## fanconi anemia group D2 protein (At3g07568), Arabidopsis thaliana

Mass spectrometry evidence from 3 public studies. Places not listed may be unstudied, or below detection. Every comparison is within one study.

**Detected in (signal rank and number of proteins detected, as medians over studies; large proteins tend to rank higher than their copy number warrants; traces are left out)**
cell suspension culture: #2700 of 4800 (1 study)
cultured cells: #2400 of 3500 (1 study)

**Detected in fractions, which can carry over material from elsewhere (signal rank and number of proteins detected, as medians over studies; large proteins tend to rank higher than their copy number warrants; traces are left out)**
root, plasma membrane: #890 of 4800 (1 study)